Title: Chalcone_isomerase domain-containing protein (orf19.6189), Candida albicans

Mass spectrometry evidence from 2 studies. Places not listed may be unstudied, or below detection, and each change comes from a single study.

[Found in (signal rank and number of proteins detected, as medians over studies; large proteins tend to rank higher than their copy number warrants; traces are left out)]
• cultured cells | #2000 of 3300 (1 study)
• bone marrow-derived macrophages (Mus musculus with Candida albicans) | #4800 of 9300 (1 study)

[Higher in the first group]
• Spider medium vs YNB minimal medium — Candida albicans SC5314 cells — 1.9× (n=4)